Caenorhabditis elegans Brix domain-containing protein (lpd-6)

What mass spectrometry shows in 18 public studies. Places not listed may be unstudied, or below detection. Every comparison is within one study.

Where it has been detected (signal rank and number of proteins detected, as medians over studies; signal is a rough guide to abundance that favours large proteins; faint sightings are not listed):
* gonad — #610 of 2500 (1 study)
* whole animal — #1000 of 5000 (3 studies, 970 to 1900)
* young adult — #1200 of 5200 (2 studies, 450 to 2000)
* whole organism — #1800 of 4100 (6 studies, 1500 to 2600)
* whole body — #2400 of 5100 (3 studies, 1500 to 3000)

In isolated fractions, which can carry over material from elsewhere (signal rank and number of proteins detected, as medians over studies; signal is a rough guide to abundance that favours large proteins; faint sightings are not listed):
* whole animal, insoluble fraction — #930 of 3900 (1 study)
* whole animal, polysomes — #850 of 2900 (1 study)

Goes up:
* ncl-1 RNAi vs control RNAi at adult day 2 [whole adult Caenorhabditis elegans worms fed E. coli HT115]: 1.5x (n=5)
* ncl-1 RNAi vs control RNAi at adult day 6 [whole adult Caenorhabditis elegans worms fed E. coli HT115]: 2.1x (n=5)
* ncl-1 RNAi vs control RNAi at adult day 12 [whole adult Caenorhabditis elegans worms fed E. coli HT115]: 2.4x (n=5)

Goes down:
* day 5 vs day 1 of adulthood, wild type [whole adult C. elegans worms]: 1.6x (n=4)
* adult day 12 vs adult day 2, both control RNAi [whole adult Caenorhabditis elegans worms fed E. coli HT115]: 1.6x (n=5)
* 200 µg/mL silica nanoparticles vs water mock control [whole 4-day-old adult Caenorhabditis elegans EG1285 unc-47p::GFP GABAergic reporter worms]: 2x (n=6)

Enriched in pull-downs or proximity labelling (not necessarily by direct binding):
* unmodified C RNA bait vs beads only [streptavidin bead pull-downs from gravid adult Caenorhabditis elegans lysate]: 5x (n=3)
* TurboID::PRG-1 pull-down vs TurboID::PIE-1 3'UTR control [TurboID proximity-labelling pull-downs from adult Caenorhabditis elegans]: 3.8x (n=3)
* UV-crosslinked vs non-crosslinked oligo(dT) capture, wild type [oligo(dT) pull-downs from young adult wild-type Caenorhabditis elegans worms]: 7.4x (n=2)

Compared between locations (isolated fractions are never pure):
* gonad vs intestine, single-worm tissue [Caenorhabditis elegans]: 19x higher (n=6)
* gonad vs intestine, tissue pooled from five worms [Caenorhabditis elegans]: 3.6x higher (n=4)